# Homo sapiens Threonine aspartase 1 (TASP1)

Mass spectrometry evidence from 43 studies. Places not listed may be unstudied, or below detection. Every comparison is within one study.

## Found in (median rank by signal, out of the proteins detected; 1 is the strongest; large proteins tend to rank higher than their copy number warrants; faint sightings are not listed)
• blastocyst  rank 3000 of 5800 (1 study)
• skin tumor  rank 3300 of 6500 (1 study)
• prostate cancer organoids  rank 3600 of 7100 (1 study)
• articular chondrocytes  rank 3700 of 7200 (1 study)
• MCF-7 cells  rank 3900 of 8000 (4 studies, 3500 to 5600)
• glioma stem cells  rank 3700 of 7000 (1 study)
• SUM159PT cells  rank 3600 of 6400 (1 study)
• T-ALL cells  rank 4300 of 7500 (1 study)
• naive T cells  rank 3700 of 5400 (1 study)
• H441 cells  rank 4500 of 7600 (1 study)
• mammary xenograft tumor (Homo sapiens with Mus musculus)  rank 4600 of 8100 (1 study)
• Jurkat cells  rank 4500 of 7500 (1 study)
• JJN-3 cells  rank 4800 of 8400 (1 study)
• HepG2 cells  rank 4900 of 8200 (5 studies, 2100 to 5600)
• choroid plexus organoids  rank 4400 of 6300 (1 study)
• endothelial colony forming cells  rank 5000 of 8300 (1 study)
• Huh7 cells  rank 4800 of 7200 (1 study)
• mobilized peripheral blood CD34+ cells  rank 5300 of 8300 (1 study)
• A2780 cells  rank 4900 of 7300 (1 study)
• HFFF-TERT fibroblasts (Homo sapiens with human cytomegalovirus)  rank 5000 of 7300 (1 study)
• KYSE-270 cells  rank 5400 of 8300 (1 study)
• OPM-2 cells  rank 5600 of 8100 (1 study)
• NCI-H929 cells  rank 5800 of 8500 (1 study)
• LS180 cells  rank 6600 of 11000 (1 study)
• iPSC-derived cardiomyocytes  rank 6900 of 11000 (1 study)
• MDA-MB-468 cells  rank 7000 of 11000 (1 study)
• HCT116 cells  rank 7100 of 11000 (1 study)

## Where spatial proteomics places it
• nucleus  NCI-H1568 cells, NCI-H1975 cells, NCI-H2009 cells, NCI-H727 cells
• high-density nucleosol, including ribosome  HCC827 cells, MCF7 cells, NCI-H322 cells

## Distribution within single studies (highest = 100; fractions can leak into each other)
• SUM149PT cells 100, HCC38 cells 90, MCF7 cells 84, HCC1419 cells 77, down to CAL-51 cells 52
• SUM185PE cells 100, MDA-MB-453 cells 95, MDA-MB-468 cells 86, HCC1937 cells 81, down to BT-549 cells 48
• DND-41 cells 100, MOLT-3 cells 35, MOLT-14 cells 33, MOLT-4 cells 31, down to 697 cells 12

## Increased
• influenza A virus infection (18 h) vs mock [human A549 cells]: 1.7-fold (n=3)
• osteogenic induction for 14 days vs growth medium (day 0), control shRNA cells [human ASC/TERT1 adipose-derived mesenchymal stem cells carrying a control shRNA vector]: quantified only in shCtrl day 14 (n=3)
• day 17 of differentiation vs day 0 [human induced pluripotent stem cells differentiated into keratinocytes in culture]: 1.8-fold (n=5)
• 5 uM brequinar (7 days) vs DMSO [human PaTu-8902 pancreatic cancer cells]: 1.5-fold (n=3)
• 10 µM TBBPA vs DMSO (8 days) [in vitro differentiated human SGBS adipocytes]: 1.7-fold (n=4)
• differentiation for 10 days vs undifferentiated, wild type [human SH-SY5Y neuroblastoma cells]: 1.9-fold (n=3)

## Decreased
• day 1 vs day 0 of neuronal differentiation [H9 human embryonic stem cells differentiating into induced neurons by NGN2 induction]: 1.3-fold (n=2)
• day 2 vs day 0 of neuronal differentiation [H9 human embryonic stem cells differentiating into induced neurons by NGN2 induction]: 1.6-fold (n=2)
• day 4 vs day 0 of neuronal differentiation [H9 human embryonic stem cells differentiating into induced neurons by NGN2 induction]: 1.5-fold (n=2)
• day 6 vs day 0 of neuronal differentiation [H9 human embryonic stem cells differentiating into induced neurons by NGN2 induction]: 1.8-fold (n=2); this study has 3 more such comparisons

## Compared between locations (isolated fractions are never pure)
• nucleus vs cytosol, resting cells [Homo sapiens CD4+ T cells]: 6.8-fold higher (n=3)